# Mus musculus Mex3c RNA-binding E3 ubiquitin-protein ligase MEX3C [Q05A36]

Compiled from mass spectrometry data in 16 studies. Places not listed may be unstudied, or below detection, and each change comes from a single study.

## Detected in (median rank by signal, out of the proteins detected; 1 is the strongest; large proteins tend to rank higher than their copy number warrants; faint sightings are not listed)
ovary | rank 2900 of 7900 (1 study)
spinal cord stem cell cultures | rank 3800 of 7700 (1 study)
cardiac outflow tract | rank 3700 of 6200 (1 study)
embryonic fibroblasts | rank 4400 of 8300 (2 studies, 3600 to 5300)

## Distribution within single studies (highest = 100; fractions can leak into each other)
fractions of neural stem cells: cytosol 100, whole 68, nucleus 28

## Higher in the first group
8-cell embryo vs 4-cell embryo, in mouse oocytes and preimplantation embryos: quantified only in 8-cell (n=3)
LPS and IL-4 (24 h) vs naive, in CD19+ B cells sorted from lymph nodes of adult C57BL/6 mice: 1.8x (n=3)
IL-4 vs untreated, in cultured primary mouse mast cells: 2.5x (n=4)
IgE and IL-4 vs untreated, in cultured primary mouse mast cells: 2.5x (n=4)
IL-4 and IL-33 vs untreated, in cultured primary mouse mast cells: 1.5x (n=4)

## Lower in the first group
CYLD-deficient vs wild-type, day 3 of reprogramming, in mouse embryonic fibroblasts and early iPSC colonies during reprogramming with Yamanaka factors: 2.5x (n=3)
CYLD-deficient vs wild-type, day 4 of reprogramming, in mouse embryonic fibroblasts and early iPSC colonies during reprogramming with Yamanaka factors: 2.5x (n=3)
Kras G12D induction (doxycycline 24 h) vs uninduced, in RNA-crosslinked protein interface fraction (OOPS) of mouse iKras pancreatic ductal adenocarcinoma cells: 1.6x (n=6)
postnatal day 15 vs day 10, in oocytes isolated from mouse ovaries: 2.1x (n=6)

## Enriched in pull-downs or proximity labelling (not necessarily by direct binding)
UV cross-linked vs non-cross-linked, wild type, in RNA-bound peptides from brain cells of 12-week-old wild-type and R6/2 Huntington's disease model mice: quantified only in WT UV (n=5)
UV cross-linked vs non-cross-linked, R6/2 model, in RNA-bound peptides from brain cells of 12-week-old wild-type and R6/2 Huntington's disease model mice: quantified only in HD UV (n=5)

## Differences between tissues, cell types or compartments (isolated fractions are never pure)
nucleus vs whole cell input, in mouse neural stem cells: 2.4x lower (n=4)
nucleus vs cytosol, in mouse neural stem cells: 3.6x lower (n=4)

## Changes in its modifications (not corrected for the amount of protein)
S313 phosphorylation (Q05A36): etoposide (0.5 µM, 4 h) vs untreated, in mouse embryonic stem cells grown in SILAC medium: 1.9x lower (n=2)
S530 phosphorylation (Q05A36): Fgfr2 lacking exon 18 overexpression vs GFP, in mouse NMuMG mammary epithelial cells stably expressing the indicated construct: 1.6x lower (n=4)
S530 phosphorylation (Q05A36): Fgfr2 lacking exon 18 vs full-length Fgfr2, in mouse NMuMG mammary epithelial cells stably expressing the indicated construct: 2.2x lower (n=4)
S530 and/or S538 phosphorylation (Q05A36): ruxolitinib and EPO vs EPO alone, wild-type JAK2, in mouse Ba/F3 pro-B cells expressing JAK2: 2.4x higher (n=4)
S533 phosphorylation (Q05A36): Fgfr2 lacking exon 18 overexpression vs GFP, in mouse NMuMG mammary epithelial cells stably expressing the indicated construct: 1.6x lower (n=4)
S533 phosphorylation (Q05A36): Fgfr2 lacking exon 18 vs full-length Fgfr2, in mouse NMuMG mammary epithelial cells stably expressing the indicated construct: 1.9x lower (n=4)
S538 phosphorylation (Q05A36): Fgfr2 lacking exon 18 overexpression vs GFP, in mouse NMuMG mammary epithelial cells stably expressing the indicated construct: 1.6x lower (n=4)
T534 phosphorylation (Q05A36): Fgfr2 lacking exon 18 overexpression vs GFP, in mouse NMuMG mammary epithelial cells stably expressing the indicated construct: 1.6x lower (n=4)